# Protein content of hippocampal synaptoneurosomes from adult control mice (Mus musculus, C57BL/6JRj) (rows 1–263 of 4750)

Synaptoneurosomes are resealed fragments of nerve terminals and their attached postsynaptic membranes. They were isolated by filtration from the hippocampus of adult male and female mice whose mothers received a saline injection at embryonic day 9. These animals were the controls in a study of maternal immune activation.

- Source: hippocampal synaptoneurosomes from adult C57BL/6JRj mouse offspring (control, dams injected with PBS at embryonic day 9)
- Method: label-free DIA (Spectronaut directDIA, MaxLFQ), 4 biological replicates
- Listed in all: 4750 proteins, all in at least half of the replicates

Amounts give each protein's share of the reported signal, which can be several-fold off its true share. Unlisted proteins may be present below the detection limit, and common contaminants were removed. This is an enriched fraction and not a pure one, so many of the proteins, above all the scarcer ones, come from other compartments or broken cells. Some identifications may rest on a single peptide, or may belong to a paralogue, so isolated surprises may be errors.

| Gene name | Description | Share (%) |
| --- | --- | --- |
| Atp5f1a | ATP synthase F(1) complex subunit alpha, mitochondrial | 4.2 |
| Atp1a3 | Sodium/potassium-transporting ATPase subunit alpha-3 | 2.5 |
| Mbp | Myelin basic protein | 1.9 |
| Mtco2 | Cytochrome c oxidase subunit 2 | 1.5 |
| Tuba1b | Tubulin alpha-1B chain | 1.4 |
| Camk2a | Calcium/calmodulin-dependent protein kinase type II subunit alpha | 1.2 |
| Plp1 | Myelin proteolipid protein | 1.2 |
| Slc25a3 | Solute carrier family 25 member 3 | 1 |
| Cox4i1 | Cytochrome c oxidase subunit 4 isoform 1, mitochondrial | 0.99 |
| Syp | Synaptophysin | 0.88 |
| Atp1b1 | Sodium/potassium-transporting ATPase subunit beta-1 | 0.83 |
| Vdac1 | Non-selective voltage-gated ion channel VDAC1 | 0.83 |
| Slc1a2 | Excitatory amino acid transporter 2 | 0.77 |
| Slc25a4 | ADP/ATP translocase 1 | 0.73 |
| Gnao1 | Guanine nucleotide-binding protein G(o) subunit alpha | 0.72 |
| Syngr1 | Synaptogyrin-1 | 0.64 |
| Mdh2 | Malate dehydrogenase, mitochondrial | 0.63 |
| Gpm6a | Neuronal membrane glycoprotein M6-a | 0.61 |
| Stx1b | Syntaxin-1B | 0.61 |
| Dpysl2 | Dihydropyrimidinase-related protein 2 | 0.57 |
| Slc25a5 | ADP/ATP translocase 2 | 0.52 |
| Ndufa4 | Cytochrome c oxidase subunit NDUFA4 | 0.5 |
| Slc25a22 | Mitochondrial glutamate carrier 1 | 0.49 |
| Pdha1 | Pyruvate dehydrogenase E1 component subunit alpha, somatic form, mitochondrial | 0.48 |
| Uqcrc1 | Cytochrome b-c1 complex subunit 1, mitochondrial | 0.45 |
| Uqcrfs1 | Cytochrome b-c1 complex subunit Rieske, mitochondrial | 0.45 |
| Ndufs1 | NADH-ubiquinone oxidoreductase 75 kDa subunit, mitochondrial | 0.43 |
| Uqcrc2 | Cytochrome b-c1 complex subunit 2, mitochondrial | 0.42 |
| Cntn1 | Contactin-1 | 0.4 |
| Cnp | 2',3'-cyclic-nucleotide 3'-phosphodiesterase | 0.4 |
| Pdhb | Pyruvate dehydrogenase E1 component subunit beta, mitochondrial | 0.39 |
| Vdac2 | Non-selective voltage-gated ion channel VDAC2 | 0.38 |
| Idh3a | Isocitrate dehydrogenase [NAD] subunit alpha, mitochondrial | 0.37 |
| Atp1a2 | Sodium/potassium-transporting ATPase subunit alpha-2 | 0.36 |
| Dlat | Dihydrolipoyllysine-residue acetyltransferase component of pyruvate dehydrogenase complex, mitochondrial | 0.36 |
| Hk1 | Hexokinase-1 | 0.35 |
| Hspe1 | 10 kDa heat shock protein, mitochondrial | 0.35 |
| Gnb1 | Guanine nucleotide-binding protein G(I)/G(S)/G(T) subunit beta-1 | 0.35 |
| Atp5f1d | ATP synthase F(1) complex subunit delta, mitochondrial | 0.35 |
| Camk2b | Calcium/calmodulin-dependent protein kinase type II subunit beta | 0.35 |
| Pkm | Pyruvate kinase PKM | 0.34 |
| Hspa8 | Heat shock cognate 71 kDa protein | 0.33 |
| Aco2 | Aconitate hydratase, mitochondrial | 0.33 |
| Phb1 | Prohibitin 1 | 0.33 |
| Got2 | Aspartate aminotransferase, mitochondrial | 0.33 |
| Cyc1 | Cytochrome c1, heme protein, mitochondrial | 0.32 |
| Ywhaz | 14-3-3 protein zeta/delta | 0.32 |
| Atp5me | ATP synthase F(0) complex subunit e, mitochondrial | 0.31 |
| Cox6b1 | Cytochrome c oxidase subunit 6B1 | 0.31 |
| Cs | Citrate synthase, mitochondrial | 0.31 |
| Tuba4a | Tubulin alpha-4A chain | 0.3 |
| Atp5f1b | ATP synthase F(1) complex catalytic subunit beta, mitochondrial | 0.3 |
| Stxbp1 | Syntaxin-binding protein 1 | 0.3 |
| Glud1 | Glutamate dehydrogenase 1, mitochondrial | 0.29 |
| Sptan1 | Spectrin alpha chain, non-erythrocytic 1 | 0.28 |
| Slc6a11 | Sodium- and chloride-dependent GABA transporter 3 | 0.28 |
| Atp5po | ATP synthase peripheral stalk subunit OSCP, mitochondrial | 0.28 |
| Slc25a12 | Electrogenic aspartate/glutamate antiporter SLC25A12, mitochondrial | 0.27 |
| Thy1 | Thy-1 membrane glycoprotein | 0.27 |
| Rps27a | Ubiquitin-ribosomal protein eS31 fusion protein | 0.27 |
| Ncam1 | Neural cell adhesion molecule 1 | 0.27 |
| Basp1 | Brain acid soluble protein 1 | 0.27 |
| Ckmt1 | Creatine kinase U-type, mitochondrial | 0.27 |
| Syt1 | Synaptotagmin-1 | 0.26 |
| Syngr3 | Synaptogyrin-3 | 0.26 |
| Ndufb11 | NADH dehydrogenase [ubiquinone] 1 beta subcomplex subunit 11, mitochondrial | 0.26 |
| Atp5pb | ATP synthase peripheral stalk subunit b, mitochondrial | 0.26 |
| Nefl | Neurofilament light polypeptide | 0.26 |
| Atp5pf | ATP synthase peripheral stalk subunit F6, mitochondrial | 0.25 |
| Atp1a1 | Sodium/potassium-transporting ATPase subunit alpha-1 | 0.25 |
| Gnb2 | Guanine nucleotide-binding protein G(I)/G(S)/G(T) subunit beta-2 | 0.25 |
| Atp2b2 | Plasma membrane calcium-transporting ATPase 2 | 0.25 |
| Atp2b1 | Plasma membrane calcium-transporting ATPase 1 | 0.24 |
| Atp5pd | ATP synthase peripheral stalk subunit d, mitochondrial | 0.24 |
| Atp6v0a1 | V-type proton ATPase 116 kDa subunit a 1 | 0.23 |
| Atp5f1e | ATP synthase F(1) complex subunit epsilon, mitochondrial | 0.22 |
| Sptbn1 | Spectrin beta chain, non-erythrocytic 1 | 0.22 |
| Nfasc | Neurofascin | 0.22 |
| Gna11 | Guanine nucleotide-binding protein subunit alpha-11 | 0.22 |
| Syn1 | Synapsin-1 | 0.21 |
| Aldoa | Fructose-bisphosphate aldolase A | 0.21 |
| Cadm2 | Cell adhesion molecule 2 | 0.21 |
| Tubb5 | Tubulin beta-5 chain | 0.21 |
| Mal2 | Protein MAL2 | 0.2 |
| Mog | Myelin-oligodendrocyte glycoprotein | 0.2 |
| Suclg1 | Succinate--CoA ligase [ADP/GDP-forming] subunit alpha, mitochondrial | 0.2 |
| Nsf | Vesicle-fusing ATPase | 0.2 |
| Ap2a1 | AP-2 complex subunit alpha-1 | 0.2 |
| Tubb2a | Tubulin beta-2A chain | 0.19 |
| Cfl1 | Cofilin-1 | 0.19 |
| Hspd1 | 60 kDa heat shock protein, mitochondrial | 0.19 |
| Ywhag | 14-3-3 protein gamma | 0.19 |
| Ndufa8 | NADH dehydrogenase [ubiquinone] 1 alpha subcomplex subunit 8 | 0.19 |
| Ndufc2 | NADH dehydrogenase [ubiquinone] 1 subunit C2 | 0.18 |
| Cltc | Clathrin heavy chain 1 | 0.18 |
| Ckb | Creatine kinase B-type | 0.18 |
| Rac1 | Ras-related C3 botulinum toxin substrate 1 | 0.18 |
| Gapdh | Glyceraldehyde-3-phosphate dehydrogenase | 0.18 |
| Actb | Actin, cytoplasmic 1 | 0.17 |
| Dlst | Dihydrolipoyllysine-residue succinyltransferase component of 2-oxoglutarate dehydrogenase complex, mitochondrial | 0.17 |
| Rhob | Rho-related GTP-binding protein RhoB | 0.17 |
| Cox6c | Cytochrome c oxidase subunit 6C | 0.17 |
| Tubb4b | Tubulin beta-4B chain | 0.17 |
| Ndufb4 | NADH dehydrogenase [ubiquinone] 1 beta subcomplex subunit 4 | 0.17 |
| Sfxn3 | Sideroflexin-3 | 0.17 |
| Ap2m1 | AP-2 complex subunit mu | 0.17 |
| Tubb3 | Tubulin beta-3 chain | 0.16 |
| Atp5mf | ATP synthase F(0) complex subunit f, mitochondrial | 0.16 |
| Dnm1 | Dynamin-1 | 0.16 |
| Ywhae | 14-3-3 protein epsilon | 0.16 |
| Ndufv2 | NADH dehydrogenase [ubiquinone] flavoprotein 2, mitochondrial | 0.15 |
| Slc17a7 | Vesicular glutamate transporter 1 | 0.15 |
| Vamp3 | Vesicle-associated membrane protein 3 | 0.15 |
| Hba | Hemoglobin subunit alpha | 0.14 |
| Cend1 | Cell cycle exit and neuronal differentiation protein 1 | 0.14 |
| Mdh1 | Malate dehydrogenase, cytoplasmic | 0.14 |
| Ina | Alpha-internexin | 0.14 |
| Immt | MICOS complex subunit Mic60 | 0.14 |
| Sdhb | Succinate dehydrogenase [ubiquinone] iron-sulfur subunit, mitochondrial | 0.14 |
| Ldha | L-lactate dehydrogenase A chain | 0.13 |
| Slc8a2 | Sodium/calcium exchanger 2 | 0.13 |
| Tubb1 | Tubulin beta-1 chain | 0.13 |
| Sh3gl2 | Endophilin-A1 | 0.13 |
| Slc3a2 | Amino acid transporter heavy chain SLC3A2 | 0.13 |
| Hspa5 | Endoplasmic reticulum chaperone BiP | 0.13 |
| Ndufa9 | NADH dehydrogenase [ubiquinone] 1 alpha subcomplex subunit 9, mitochondrial | 0.13 |
| Sucla2 | Succinate--CoA ligase [ADP-forming] subunit beta, mitochondrial | 0.13 |
| Lsamp | Limbic system-associated membrane protein | 0.13 |
| Rpsa | Small ribosomal subunit protein uS2 | 0.13 |
| Ly6h | Lymphocyte antigen 6H | 0.12 |
| Igsf8 | Immunoglobulin superfamily member 8 | 0.12 |
| Dlg4 | Disks large homolog 4 | 0.12 |
| Idh3g | Isocitrate dehydrogenase [NAD] subunit gamma 1, mitochondrial | 0.12 |
| Atp6v1b2 | V-type proton ATPase subunit B, brain isoform | 0.12 |
| Ppp3cb | Serine/threonine-protein phosphatase 2B catalytic subunit beta isoform | 0.12 |
| Ndufa10 | NADH dehydrogenase [ubiquinone] 1 alpha subcomplex subunit 10, mitochondrial | 0.12 |
| Got1 | Aspartate aminotransferase, cytoplasmic | 0.12 |
| Hspa9 | Stress-70 protein, mitochondrial | 0.12 |
| Uqcrb | Cytochrome b-c1 complex subunit 7 | 0.12 |
| Tufm | Elongation factor Tu, mitochondrial | 0.12 |
| Uqcrh | Cytochrome b-c1 complex subunit 6, mitochondrial | 0.12 |
| Glul | Glutamine synthetase | 0.12 |
| Tomm70 | Mitochondrial import receptor subunit TOM70 | 0.12 |
| Cisd1 | CDGSH iron-sulfur domain-containing protein 1 | 0.11 |
| Eno1 | Alpha-enolase | 0.11 |
| Ndufa13 | NADH dehydrogenase [ubiquinone] 1 alpha subcomplex subunit 13 | 0.11 |
| Actg1 | Actin, cytoplasmic 2 | 0.11 |
| Rab7a | Ras-related protein Rab-7a | 0.11 |
| Phb2 | Prohibitin-2 | 0.11 |
| Ndufs6 | NADH dehydrogenase [ubiquinone] iron-sulfur protein 6, mitochondrial | 0.11 |
| Syn2 | Synapsin-2 | 0.11 |
| Atp6v0d1 | V-type proton ATPase subunit d 1 | 0.11 |
| Gpd2 | Glycerol-3-phosphate dehydrogenase, mitochondrial | 0.11 |
| Prdx5 | Peroxiredoxin-5, mitochondrial | 0.11 |
| Cox5b | Cytochrome c oxidase subunit 5B, mitochondrial | 0.11 |
| Ndufv1 | NADH dehydrogenase [ubiquinone] flavoprotein 1, mitochondrial | 0.11 |
| Map1a | Microtubule-associated protein 1A | 0.11 |
| Rab8a | Ras-related protein Rab-8A | 0.11 |
| Gnai2 | Guanine nucleotide-binding protein G(i) subunit alpha-2 | 0.11 |
| Ndufb8 | NADH dehydrogenase [ubiquinone] 1 beta subcomplex subunit 8, mitochondrial | 0.11 |
| Sv2a | Synaptic vesicle glycoprotein 2A | 0.1 |
| Atp5mg | ATP synthase F(0) complex subunit g, mitochondrial | 0.1 |
| Slc2a3 | Solute carrier family 2, facilitated glucose transporter member 3 | 0.098 |
| Ogdh | 2-oxoglutarate dehydrogenase complex component E1 | 0.098 |
| Cox7a2 | Cytochrome c oxidase subunit 7A2, mitochondrial | 0.098 |
| Nptn | Neuroplastin | 0.098 |
| Atp6v1a | V-type proton ATPase catalytic subunit A | 0.097 |
| Prrt2 | Proline-rich transmembrane protein 2 | 0.096 |
| Ap1b1 | AP-1 complex subunit beta-1 | 0.096 |
| Rab11b | Ras-related protein Rab-11B | 0.095 |
| Atp1b2 | Sodium/potassium-transporting ATPase subunit beta-2 | 0.094 |
| Hsp90ab1 | Heat shock protein HSP 90-beta | 0.094 |
| Mtarc2 | Mitochondrial amidoxime reducing component 2 | 0.093 |
| Sdha | Succinate dehydrogenase [ubiquinone] flavoprotein subunit, mitochondrial | 0.093 |
| Dld | Dihydrolipoyl dehydrogenase, mitochondrial | 0.092 |
| Map1b | Microtubule-associated protein 1B | 0.092 |
| Stx1a | Syntaxin-1A | 0.091 |
| Eef1a2 | Elongation factor 1-alpha 2 | 0.091 |
| Ndufb3 | NADH dehydrogenase [ubiquinone] 1 beta subcomplex subunit 3 | 0.091 |
| Gfap | Glial fibrillary acidic protein | 0.091 |
| Tnr | Tenascin-R | 0.091 |
| Ube2n | Ubiquitin-conjugating enzyme E2 N | 0.09 |
| Atp5f1c | ATP synthase F(1) complex subunit gamma, mitochondrial | 0.09 |
| Cox5a | Cytochrome c oxidase subunit 5A, mitochondrial | 0.089 |
| Ndufb7 | NADH dehydrogenase [ubiquinone] 1 beta subcomplex subunit 7 | 0.089 |
| Atp2a2 | Sarcoplasmic/endoplasmic reticulum calcium ATPase 2 | 0.088 |
| Gnaq | Guanine nucleotide-binding protein G(q) subunit alpha | 0.088 |
| Clta | Clathrin light chain A | 0.087 |
| Rap1a | Ras-related protein Rap-1A | 0.087 |
| Rpl6 | Large ribosomal subunit protein eL6 | 0.087 |
| Acsl6 | Long-chain-fatty-acid--CoA ligase 6 | 0.087 |
| Ndufb6 | NADH dehydrogenase [ubiquinone] 1 beta subcomplex subunit 6 | 0.085 |
| Rala | Ras-related protein Ral-A | 0.085 |
| Gap43 | Neuromodulin | 0.084 |
| Ywhab | 14-3-3 protein beta/alpha | 0.084 |
| Nefm | Neurofilament medium polypeptide | 0.084 |
| Ldhb | L-lactate dehydrogenase B chain | 0.084 |
| Map2 | Microtubule-associated protein 2 | 0.083 |
| Crmp1 | Dihydropyrimidinase-related protein 1 | 0.083 |
| Omg | Oligodendrocyte-myelin glycoprotein | 0.082 |
| Gng2 | Guanine nucleotide-binding protein G(I)/G(S)/G(O) subunit gamma-2 | 0.082 |
| Slc12a5 | Solute carrier family 12 member 5 | 0.081 |
| Tubb4a | Tubulin beta-4A chain | 0.081 |
| Prdx3 | Thioredoxin-dependent peroxide reductase, mitochondrial | 0.081 |
| Fxyd7 | FXYD domain-containing ion transport regulator 7 | 0.081 |
| Palm | Paralemmin-1 | 0.08 |
| Icam5 | Intercellular adhesion molecule 5 | 0.08 |
| Snap25 | Synaptosomal-associated protein 25 | 0.078 |
| Actr1b | Beta-centractin | 0.078 |
| Camkv | CaM kinase-like vesicle-associated protein | 0.078 |
| Slc4a4 | Electrogenic sodium bicarbonate cotransporter 1 | 0.077 |
| Uqcrq | Cytochrome b-c1 complex subunit 8 | 0.076 |
| Ppp2r1a | Serine/threonine-protein phosphatase 2A 65 kDa regulatory subunit A alpha isoform | 0.076 |
| Phf24 | PHD finger protein 24 | 0.075 |
| Mtch2 | Mitochondrial carrier homolog 2 | 0.075 |
| Add2 | Beta-adducin | 0.075 |
| Pdhx | Pyruvate dehydrogenase protein X component, mitochondrial | 0.075 |
| Ppp3ca | Protein phosphatase 3 catalytic subunit alpha | 0.073 |
| Lgi1 | Leucine-rich glioma-inactivated protein 1 | 0.073 |
| Cltb | Clathrin light chain B | 0.073 |
| Rbck1 | RanBP-type and C3HC4-type zinc finger-containing protein 1 | 0.073 |
| Mapk1 | Mitogen-activated protein kinase 1 | 0.072 |
| Rhoa | Transforming protein RhoA | 0.072 |
| Rap2a | Ras-related protein Rap-2a | 0.072 |
| Ndufb2 | NADH dehydrogenase [ubiquinone] 1 beta subcomplex subunit 2, mitochondrial | 0.072 |
| Ndufa2 | NADH dehydrogenase [ubiquinone] 1 alpha subcomplex subunit 2 | 0.072 |
| Bsg | Basigin | 0.071 |
| Bcan | Brevican core protein | 0.07 |
| Pc | Pyruvate carboxylase, mitochondrial | 0.07 |
| Rps6 | Small ribosomal subunit protein eS6 | 0.07 |
| Septin5 | Septin-5 | 0.07 |
| Vapa | Vesicle-associated membrane protein-associated protein A | 0.069 |
| Rpl7 | Large ribosomal subunit protein uL30 | 0.069 |
| Hsp90b1 | Endoplasmin | 0.069 |
| Nras | GTPase NRas | 0.069 |
| Fxyd1 | Phospholemman | 0.069 |
| Opa1 | Dynamin-like GTPase OPA1, mitochondrial | 0.068 |
| Rtn1 | Reticulon-1 | 0.068 |
| Gnaz | Guanine nucleotide-binding protein G(z) subunit alpha | 0.067 |
| Eno3 | Beta-enolase | 0.067 |
| Ywhaq | 14-3-3 protein theta | 0.067 |
| Pgk1 | Phosphoglycerate kinase 1 | 0.067 |
| Tpi1 | Triosephosphate isomerase | 0.067 |
| Ank2 | Ankyrin-2 | 0.066 |
| Tuba1c | Tubulin alpha-1C chain | 0.065 |
| Auh | Methylglutaconyl-CoA hydratase, mitochondrial | 0.065 |
| Rpl18 | Large ribosomal subunit protein eL18 | 0.065 |
| Hbb-b1 | Hemoglobin subunit beta-1 | 0.065 |
| Septin3 | Neuronal-specific septin-3 | 0.065 |
| Cyfip2 | Cytoplasmic FMR1-interacting protein 2 | 0.064 |
| Rab1a | Ras-related protein Rab-1A | 0.064 |
| Ndufs3 | NADH dehydrogenase [ubiquinone] iron-sulfur protein 3, mitochondrial | 0.064 |
| Ap2b1 | AP-2 complex subunit beta | 0.064 |
| Bdh1 | D-beta-hydroxybutyrate dehydrogenase, mitochondrial | 0.064 |
| Map6 | Microtubule-associated protein 6 | 0.063 |
| Samm50 | Sorting and assembly machinery component 50 homolog | 0.063 |
| Add1 | Alpha-adducin | 0.063 |
| Fh | Fumarate hydratase, mitochondrial | 0.063 |
| Dnajc11 | DnaJ homolog subfamily C member 11 | 0.063 |
| Chchd3 | MICOS complex subunit Mic19 | 0.062 |
| Gabra1 | Gamma-aminobutyric acid receptor subunit alpha-1 | 0.062 |
| Rab14 | Ras-related protein Rab-14 | 0.062 |
| Prdx2 | Peroxiredoxin-2 | 0.062 |

The most abundant proteins are a mix of synaptic vesicle and release proteins (synaptophysin, synaptogyrin-1, syntaxin-1B), the neuronal sodium pump Atp1a3, CaMKII, and many respiratory chain and ATP synthase subunits from the mitochondria trapped inside nerve terminals. Myelin basic protein, proteolipid protein and CNPase rank high, so the preparation carries myelin along with the synaptic material, as filtration-based fractions usually do. Cardiac alpha-actin most likely stands for actin peptides shared among actin isoforms, not heart muscle.